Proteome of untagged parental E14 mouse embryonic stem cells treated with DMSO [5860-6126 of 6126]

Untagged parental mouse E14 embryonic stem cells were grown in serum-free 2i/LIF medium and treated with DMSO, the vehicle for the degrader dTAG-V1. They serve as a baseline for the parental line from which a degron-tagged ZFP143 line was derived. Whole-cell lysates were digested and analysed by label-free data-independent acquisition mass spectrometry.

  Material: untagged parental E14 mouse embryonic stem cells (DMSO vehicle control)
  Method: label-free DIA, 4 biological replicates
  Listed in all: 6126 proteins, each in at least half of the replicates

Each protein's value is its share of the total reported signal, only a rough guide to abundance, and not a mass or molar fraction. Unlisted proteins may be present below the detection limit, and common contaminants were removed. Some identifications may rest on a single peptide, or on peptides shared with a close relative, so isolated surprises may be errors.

Nme6 (Nucleoside diphosphate kinase 6): 1.2 ppm; Dcaf15 (DDB1- and CUL4-associated factor 15): 1.2 ppm; Gmfg (Glia maturation factor gamma): 1.2 ppm; Map3k4 (Mitogen-activated protein kinase kinase kinase 4): 1.2 ppm; Mapk9 (Mitogen-activated protein kinase 9): 1.2 ppm; Malt1 (Mucosa-associated lymphoid tissue lymphoma translocation protein 1 homolog): 1.2 ppm; Dhdh (Trans-1,2-dihydrobenzene-1,2-diol dehydrogenase): 1.1 ppm, found in 3 of 4; Brms1 (Breast cancer metastasis-suppressor 1 homolog): 1.1 ppm; Dgkz (Diacylglycerol kinase zeta): 1.1 ppm; Shkbp1 (SH3KBP1-binding protein 1): 1.1 ppm; Pde6c (Cone cGMP-specific 3',5'-cyclic phosphodiesterase subunit alpha'): 1.1 ppm; Zbtb7b (Zinc finger and BTB domain-containing protein 7B): 1.1 ppm, found in 2 of 4; Mier3 (Mesoderm induction early response protein 3): 1.1 ppm; Tspyl1 (Testis-specific Y-encoded-like protein 1): 1.1 ppm; Arv1 (Protein ARV1): 1.1 ppm; Cgn (Cingulin): 1.1 ppm; Epc2 (Enhancer of polycomb homolog 2): 1.1 ppm; Armcx2 (Armadillo repeat-containing X-linked protein 2): 1.1 ppm, found in 3 of 4; Lrsam1 (E3 ubiquitin-protein ligase LRSAM1): 1.1 ppm, found in 2 of 4; Cdkl5/Cdkl3/Prkd3 (Cyclin-dependent kinase-like 5): 1.1 ppm, found in 2 of 4; Hsd17b7 (3-keto-steroid reductase/17-beta-hydroxysteroid dehydrogenase 7): 1.1 ppm; Slc1a4 (Neutral amino acid transporter A): 1.1 ppm; Kctd10 (BTB/POZ domain-containing adapter for CUL3-mediated RhoA degradation protein 3): 1.1 ppm; Ston2 (Stonin-2): 1.1 ppm; Ccdc127 (Coiled-coil domain-containing protein 127): 1.1 ppm, found in 3 of 4; Ano6 (Anoctamin-6): 1.1 ppm; Foxred1 (FAD-dependent oxidoreductase domain-containing protein 1): 1.1 ppm.
Atp6ap2 (Renin receptor): 1.1 ppm; Phlda2 (Pleckstrin homology-like domain family A member 2): 1.1 ppm; Btbd10 (BTB/POZ domain-containing protein 10): 1.1 ppm; Clcn6 (H(+)/Cl(-) exchange transporter 6): 1.1 ppm; Ercc6 (DNA excision repair protein ERCC-6): 1.1 ppm; Tk2 (Thymidine kinase 2, mitochondrial): 1.1 ppm, found in 3 of 4; Gen1 (Flap endonuclease GEN homolog 1): 1.1 ppm; Yaf2 (YY1-associated factor 2): 1.1 ppm; Eng (Endoglin): 1 ppm, found in 2 of 4; Ifitm1 (Interferon-induced transmembrane protein 1): 1 ppm, found in 3 of 4; Smc1b (Structural maintenance of chromosomes protein 1B): 1 ppm, found in 2 of 4; Cr1l (Complement component receptor 1-like protein): 1 ppm; Snx10 (Sorting nexin-10): 1 ppm; Farp1 (FERM, ARHGEF and pleckstrin domain-containing protein 1): 1 ppm, found in 3 of 4; Rpp21 (Ribonuclease P protein subunit p21): 1 ppm; Alpk3 (Alpha-protein kinase 3): 1 ppm; Hbp1 (HMG box-containing protein 1): 1 ppm; Micu1 (Calcium uptake protein 1, mitochondrial): 1 ppm; Tmem51 (Transmembrane protein 51): 1 ppm, found in 3 of 4; Gk5 (Glycerol kinase 5): 1 ppm; Id4 (DNA-binding protein inhibitor ID-4): 0.99 ppm; Htr1b (5-hydroxytryptamine receptor 1B): 0.99 ppm; Clk1 (Dual specificity protein kinase CLK1): 0.99 ppm; Zbed3 (Zinc finger BED domain-containing protein 3): 0.99 ppm, found in 3 of 4; Fam219b (Protein FAM219B): 0.99 ppm; Cacna1a (Voltage-dependent P/Q-type calcium channel subunit alpha-1A): 0.99 ppm; Dhx34 (Probable ATP-dependent RNA helicase DHX34): 0.98 ppm.
Znf704 (Zinc finger protein 704): 0.98 ppm, found in 3 of 4; Adarb1 (Double-stranded RNA-specific editase 1): 0.98 ppm; Lrch3 (DISP complex protein LRCH3): 0.96 ppm, found in 3 of 4; Madd (MAP kinase-activating death domain protein): 0.96 ppm; Gnpda2 (Glucosamine-6-phosphate deaminase 2): 0.96 ppm, found in 2 of 4; Trafd1 (TRAF-type zinc finger domain-containing protein 1): 0.95 ppm; Misp (Mitotic interactor and substrate of PLK1): 0.95 ppm, found in 3 of 4; Vps13c (Intermembrane lipid transfer protein VPS13C): 0.95 ppm; Ccsap (Centriole, cilia and spindle-associated protein): 0.94 ppm, found in 2 of 4; Tigd2 (Tigger transposable element-derived protein 2): 0.94 ppm; Zscan4d (Zinc finger and SCAN domain containing protein 4D): 0.94 ppm, found in 3 of 4; Bst2 (Bone marrow stromal antigen 2): 0.94 ppm, found in 2 of 4; Zbtb43 (Zinc finger and BTB domain-containing protein 43): 0.94 ppm; Lrrc45 (Leucine-rich repeat-containing protein 45): 0.92 ppm; Trim56 (E3 ubiquitin-protein ligase TRIM56): 0.92 ppm, found in 2 of 4; Epb41l4b (Band 4.1-like protein 4B): 0.9 ppm; Bex4 (Protein BEX4): 0.9 ppm, found in 3 of 4; Ccdc8 (Coiled-coil domain-containing protein 8 homolog): 0.9 ppm; Ubxn2a (UBX domain-containing protein 2A): 0.9 ppm; Galns (N-acetylgalactosamine-6-sulfatase): 0.9 ppm; Ube2e1 (Ubiquitin-conjugating enzyme E2 E1): 0.89 ppm; Rnf13 (E3 ubiquitin-protein ligase RNF13): 0.89 ppm, found in 3 of 4; Znf354a/Zfp90/Znf354b (Zinc finger protein 354A): 0.89 ppm; Znf394 (Zinc finger protein 394): 0.89 ppm, found in 3 of 4; Cnot7 (CCR4-NOT transcription complex subunit 7): 0.89 ppm; Sirt2 (NAD-dependent protein deacetylase sirtuin-2): 0.89 ppm, found in 2 of 4; Kank4 (KN motif and ankyrin repeat domain-containing protein 4): 0.88 ppm.
Sprtn (DNA-dependent metalloprotease SPRTN): 0.88 ppm; Gpx2 (Glutathione peroxidase 2): 0.88 ppm, found in 2 of 4; Msantd3 (Myb/SANT-like DNA-binding domain-containing protein 3): 0.88 ppm; Fam110b (Protein FAM110B): 0.88 ppm; Gli3 (Transcriptional activator GLI3): 0.88 ppm; Srgap3 (SLIT-ROBO Rho GTPase-activating protein 3): 0.87 ppm; Celf2 (CUGBP Elav-like family member 2): 0.87 ppm, found in 2 of 4; Odr4 (Protein odr-4 homolog): 0.87 ppm; Phlpp1 (PH domain leucine-rich repeat-containing protein phosphatase 1): 0.87 ppm, found in 3 of 4; Rogdi (Protein rogdi homolog): 0.87 ppm, found in 2 of 4; Hsdl1 (Inactive hydroxysteroid dehydrogenase-like protein 1): 0.87 ppm; Zscan12 (Zinc finger and SCAN domain-containing protein 12): 0.86 ppm; Mettl6 (tRNA N(3)-cytidine methyltransferase METTL6): 0.86 ppm; Appl2 (DCC-interacting protein 13-beta): 0.86 ppm; Snapc5 (snRNA-activating protein complex subunit 5): 0.86 ppm, found in 3 of 4; Rsph6a (Radial spoke head protein 6 homolog A): 0.85 ppm; Clcc1 (Chloride channel CLIC-like protein 1): 0.85 ppm, found in 3 of 4; Mpnd (MPN domain-containing protein): 0.85 ppm, found in 3 of 4; Mllt3 (Protein AF-9): 0.85 ppm; Leng1 (Leukocyte receptor cluster member 1 homolog): 0.85 ppm; Ybx2 (Y-box-binding protein 2): 0.85 ppm; Skap2 (Src kinase-associated phosphoprotein 2): 0.84 ppm, found in 3 of 4; Wdr19 (WD repeat-containing protein 19): 0.84 ppm, found in 3 of 4; Dcp1b (mRNA-decapping enzyme 1B): 0.83 ppm; Cox20 (Cytochrome c oxidase assembly protein COX20, mitochondrial): 0.83 ppm; Plcl2 (Inactive phospholipase C-like protein 2): 0.83 ppm, found in 3 of 4; Clmn (Calmin): 0.81 ppm.
Vax2 (Ventral anterior homeobox 2): 0.81 ppm, found in 2 of 4; Ercc5 (DNA excision repair protein ERCC-5): 0.81 ppm; Q3UE31 (Uncharacterized protein KIAA0930 homolog): 0.81 ppm; Twnk (Twinkle mtDNA helicase): 0.8 ppm; Sec22a (Vesicle-trafficking protein SEC22a): 0.8 ppm; Ccm2 (Cerebral cavernous malformations protein 2 homolog): 0.79 ppm; Foxn3 (Forkhead box protein N3): 0.79 ppm; Gprasp1 (G-protein coupled receptor-associated sorting protein 1): 0.79 ppm; Atf6b (Cyclic AMP-dependent transcription factor ATF-6 beta): 0.79 ppm; Fchsd2 (F-BAR and double SH3 domains protein 2): 0.79 ppm; Traf4 (TNF receptor-associated factor 4): 0.78 ppm; Frmd6 (FERM domain-containing protein 6): 0.77 ppm, found in 3 of 4; Gabarap (Gamma-aminobutyric acid receptor-associated protein): 0.77 ppm, found in 3 of 4; Sav1 (Protein salvador homolog 1): 0.76 ppm; Cdc42ep5 (Cdc42 effector protein 5): 0.76 ppm; Slc22a27 (Solute carrier family 22 member 27): 0.76 ppm; Mcoln1 (Mucolipin-1): 0.76 ppm, found in 2 of 4; L3mbtl3 (Lethal(3)malignant brain tumor-like protein 3): 0.75 ppm; Ubr3 (E3 ubiquitin-protein ligase UBR3): 0.75 ppm; Pyurf (Protein preY, mitochondrial): 0.74 ppm, found in 3 of 4; Dync2i1 (Cytoplasmic dynein 2 intermediate chain 1): 0.73 ppm; Cdc42bpg (Serine/threonine-protein kinase MRCK gamma): 0.73 ppm; Rc3h2 (Roquin-2): 0.72 ppm; Myh3/Myh6 (Myosin-3): 0.71 ppm; Serhl (Serine hydrolase-like protein): 0.71 ppm, found in 2 of 4; Hemk1 (MTRF1L release factor glutamine methyltransferase): 0.71 ppm, found in 3 of 4; Hus1 (Checkpoint protein HUS1): 0.69 ppm.
Acap1 (Arf-GAP with coiled-coil, ANK repeat and PH domain-containing protein 1): 0.69 ppm; Gap43 (Neuromodulin): 0.69 ppm; Cdr2l (Cerebellar degeneration-related protein 2-like): 0.68 ppm, found in 2 of 4; Ift20 (Intraflagellar transport protein 20 homolog): 0.68 ppm; Tbc1d20 (TBC1 domain family member 20): 0.67 ppm; Xpo6 (Exportin-6): 0.67 ppm; Ilrun (Protein ILRUN): 0.67 ppm, found in 3 of 4; Znf787 (Zinc finger protein 787): 0.66 ppm; Mturn (Maturin): 0.66 ppm; Mthfs (5-formyltetrahydrofolate cyclo-ligase): 0.65 ppm; Alkbh8 (tRNA (carboxymethyluridine(34)-5-O)-methyltransferase ALKBH8): 0.65 ppm; Gimap8 (GTPase IMAP family member 8): 0.65 ppm; Cntnap5c (Contactin-associated protein like 5-3): 0.64 ppm; Dbn1 (Drebrin): 0.64 ppm; Bnip3 (BCL2/adenovirus E1B 19 kDa protein-interacting protein 3): 0.63 ppm, found in 2 of 4; Plpp1 (Phospholipid phosphatase 1): 0.62 ppm; Syt1 (Synaptotagmin-1): 0.62 ppm; Efcab5 (EF-hand calcium-binding domain-containing protein 5): 0.61 ppm, found in 3 of 4; Prepl (Prolyl endopeptidase-like): 0.61 ppm, found in 3 of 4; Ccdc34 (Coiled-coil domain-containing protein 34): 0.61 ppm; Lpin3 (Phosphatidate phosphatase LPIN3): 0.6 ppm; Txnrd3 (Thioredoxin reductase 3): 0.6 ppm, found in 3 of 4; Ndufaf6 (NADH dehydrogenase (ubiquinone) complex I, assembly factor 6): 0.6 ppm, found in 3 of 4; Dcun1d2 (DCN1-like protein 2): 0.6 ppm; Stk11 (Serine/threonine-protein kinase STK11): 0.59 ppm; Ubb/Ubc (Polyubiquitin-B): 0.59 ppm, found in 2 of 4; Cenpp (Centromere protein P): 0.59 ppm.
Ccdc92 (Coiled-coil domain-containing protein 92): 0.58 ppm; Ppp2r5b (Serine/threonine-protein phosphatase 2A 56 kDa regulatory subunit beta isoform): 0.57 ppm; Neil3 (Endonuclease 8-like 3): 0.57 ppm; Golim4 (Golgi integral membrane protein 4): 0.57 ppm, found in 3 of 4; Tusc3 (Dolichyl-diphosphooligosaccharide--protein glycosyltransferase subunit TUSC3): 0.57 ppm, found in 2 of 4; Pabir2 (PABIR family member 2): 0.56 ppm; Dzip3 (E3 ubiquitin-protein ligase DZIP3): 0.56 ppm; Flad1 (FAD synthase): 0.56 ppm, found in 2 of 4; Dmgdh (Dimethylglycine dehydrogenase, mitochondrial): 0.56 ppm, found in 2 of 4; Them6 (Protein THEM6): 0.55 ppm, found in 3 of 4; Selenbp1/Selenbp2 (Methanethiol oxidase): 0.55 ppm, found in 2 of 4; Rims2 (Regulating synaptic membrane exocytosis protein 2): 0.55 ppm; Zfhx3 (Zinc finger homeobox protein 3): 0.54 ppm; Prkcz (Protein kinase C zeta type): 0.54 ppm; Tfb1m (Dimethyladenosine transferase 1, mitochondrial): 0.54 ppm, found in 3 of 4; Kmt2c (Histone-lysine N-methyltransferase 2C): 0.54 ppm; Atp11c (Phospholipid-transporting ATPase 11C): 0.54 ppm, found in 2 of 4; Helq (Helicase POLQ-like): 0.53 ppm; Cradd (Death domain-containing protein CRADD): 0.5 ppm, found in 2 of 4; Dnajb7 (DnaJ homolog subfamily B member 7): 0.5 ppm, found in 2 of 4; Pja2 (E3 ubiquitin-protein ligase Praja-2): 0.5 ppm; Cep63 (Centrosomal protein of 63 kDa): 0.5 ppm; Sepsecs (O-phosphoseryl-tRNA(Sec) selenium transferase): 0.5 ppm, found in 2 of 4; Usp42 (Ubiquitin carboxyl-terminal hydrolase 42): 0.48 ppm; Zrsr2-ps1 (U2 small nuclear ribonucleoprotein auxiliary factor 35 kDa subunit-related protein 2-like): 0.48 ppm, found in 2 of 4; Cnp (2',3'-cyclic-nucleotide 3'-phosphodiesterase): 0.48 ppm, found in 2 of 4; Art2b/Art2a (T-cell ecto-ADP-ribosyltransferase 2): 0.47 ppm.
Vangl1/Vangl2 (Vang-like protein 1): 0.47 ppm; Pou4f2 (POU domain, class 4, transcription factor 2): 0.46 ppm; Irak1 (Interleukin-1 receptor-associated kinase 1): 0.46 ppm, found in 2 of 4; Heatr6 (HEAT repeat-containing protein 6): 0.46 ppm; Vangl2 (Vang-like protein 2): 0.46 ppm; Miga1 (Mitoguardin 1): 0.45 ppm, found in 2 of 4; Lyrm9 (LYR motif-containing protein 9): 0.45 ppm; Bdp1 (Transcription factor TFIIIB component B'' homolog): 0.45 ppm; Trex1 (Three-prime repair exonuclease 1): 0.44 ppm, found in 3 of 4; Stk25 (Serine/threonine-protein kinase 25): 0.44 ppm; Lcor (Ligand-dependent corepressor): 0.43 ppm; Cdc25c (M-phase inducer phosphatase 3): 0.43 ppm, found in 3 of 4; Slc19a2 (Thiamine transporter 1): 0.42 ppm, found in 3 of 4; Pfn2 (Profilin-2): 0.42 ppm; Wars2 (Tryptophan--tRNA ligase, mitochondrial): 0.42 ppm; Atf6 (Cyclic AMP-dependent transcription factor ATF-6 alpha): 0.42 ppm; Slc39a8 (Metal cation symporter ZIP8): 0.42 ppm, found in 3 of 4; Sox15/Sox2 (Transcription factor SOX-15): 0.41 ppm; Znf436 (Zinc finger protein 436): 0.41 ppm, found in 2 of 4; Tmeff1 (Tomoregulin-1): 0.4 ppm, found in 3 of 4; Wdr6 (tRNA (34-2'-O)-methyltransferase regulator WDR6): 0.39 ppm; Casp9 (Caspase-9): 0.39 ppm; Zswim8 (Zinc finger SWIM domain-containing protein 8): 0.39 ppm; Spryd7 (SPRY domain-containing protein 7): 0.39 ppm, found in 3 of 4; Ccdc190 (Coiled-coil domain-containing protein 190): 0.38 ppm, found in 2 of 4; Asap2 (Arf-GAP with SH3 domain, ANK repeat and PH domain-containing protein 2): 0.38 ppm, found in 3 of 4; Rap1gap2 (Rap1 GTPase-activating protein 2): 0.38 ppm.
Fam222b (Protein FAM222B): 0.37 ppm, found in 3 of 4; Otud1 (OTU domain-containing protein 1): 0.37 ppm, found in 3 of 4; Rnf14 (E3 ubiquitin-protein ligase RNF14): 0.36 ppm, found in 2 of 4; Nfkbib (NF-kappa-B inhibitor beta): 0.36 ppm; Rnf10 (E3 ubiquitin-protein ligase RNF10): 0.35 ppm, found in 3 of 4; Alg1 (Chitobiosyldiphosphodolichol beta-mannosyltransferase): 0.35 ppm, found in 3 of 4; Zdhhc16 (Palmitoyltransferase ZDHHC16): 0.34 ppm, found in 3 of 4; Rtkn2 (Rhotekin-2): 0.34 ppm, found in 2 of 4; Cfap97 (Cilia- and flagella-associated protein 97): 0.34 ppm, found in 3 of 4; Fam118a (Protein FAM118A): 0.34 ppm, found in 2 of 4; Gramd4 (GRAM domain-containing protein 4): 0.33 ppm, found in 2 of 4; Cc2d2a (Coiled-coil and C2 domain-containing protein 2A): 0.33 ppm; Ercc4 (DNA repair endonuclease XPF): 0.33 ppm, found in 3 of 4; Tmem134 (Transmembrane protein 134): 0.32 ppm; Arhgef3 (Rho guanine nucleotide exchange factor 3): 0.32 ppm; Gba2 (Non-lysosomal glucosylceramidase): 0.3 ppm, found in 2 of 4; Ikbkb (Inhibitor of nuclear factor kappa-B kinase subunit beta): 0.3 ppm, found in 2 of 4; Cramp1 (Protein cramped-like): 0.29 ppm, found in 3 of 4; Snrnp48 (U11/U12 small nuclear ribonucleoprotein 48 kDa protein): 0.29 ppm; Fkbp7 (Peptidyl-prolyl cis-trans isomerase FKBP7): 0.28 ppm; Rnf187 (E3 ubiquitin-protein ligase RNF187): 0.28 ppm, found in 3 of 4; Foxred2 (FAD-dependent oxidoreductase domain-containing protein 2): 0.28 ppm, found in 2 of 4; Dcaf10 (DDB1- and CUL4-associated factor 10): 0.27 ppm; Dnase2 (Deoxyribonuclease-2-alpha): 0.26 ppm, found in 2 of 4; Znf260 (Zinc finger protein 260): 0.26 ppm; Atraid (All-trans retinoic acid-induced differentiation factor): 0.24 ppm, found in 2 of 4; Chfr (E3 ubiquitin-protein ligase CHFR): 0.24 ppm, found in 2 of 4.
Arhgap25 (Rho GTPase-activating protein 25): 0.21 ppm, found in 2 of 4; Coq8b (Atypical kinase COQ8B, mitochondrial): 0.19 ppm, found in 3 of 4; Rfxap (Regulatory factor X-associated protein): 0.17 ppm, found in 2 of 4; Fbxo11 (F-box only protein 11): 0.17 ppm, found in 2 of 4; Sema4d (Semaphorin-4D): 0.16 ppm; Zfp184 (Zinc finger protein 184): 0.16 ppm; Rbak (RB-associated KRAB zinc finger protein): 0.16 ppm; Baiap2l1 (BAR/IMD domain-containing adapter protein 2-like 1): 0.16 ppm, found in 3 of 4; Reck (Reversion-inducing cysteine-rich protein with Kazal motifs): 0.14 ppm, found in 3 of 4; Trdn (Triadin): 0.14 ppm; Pdlim4 (PDZ and LIM domain protein 4): 0.13 ppm, found in 2 of 4; Armcx3 (Armadillo repeat-containing X-linked protein 3): 0.13 ppm, found in 3 of 4; Usp53 (Ubiquitin carboxyl-terminal hydrolase 53): 0.11 ppm; Ubn1 (Ubinuclein-1): 0.11 ppm, found in 2 of 4; Rnaseh1 (Ribonuclease H1): 0.11 ppm; Znf518a (Zinc finger protein 518A): 0.11 ppm, found in 3 of 4; Ttc33 (Tetratricopeptide repeat protein 33): 0.1 ppm, found in 2 of 4; Ptpn13 (Tyrosine-protein phosphatase non-receptor type 13): 0.09 ppm, found in 2 of 4; Hps6 (BLOC-2 complex member HPS6): 0.077 ppm, found in 3 of 4; Senp6 (Sentrin-specific protease 6): 0.068 ppm, found in 2 of 4; Slain1 (SLAIN motif-containing protein 1): 0.061 ppm, found in 2 of 4; Lgalsl (Galectin-related protein): 0.055 ppm, found in 3 of 4; Cdc42se1 (CDC42 small effector protein 1): 0.054 ppm, found in 2 of 4; Krcc1 (Lysine-rich coiled-coil protein 1): 0.03 ppm, found in 2 of 4.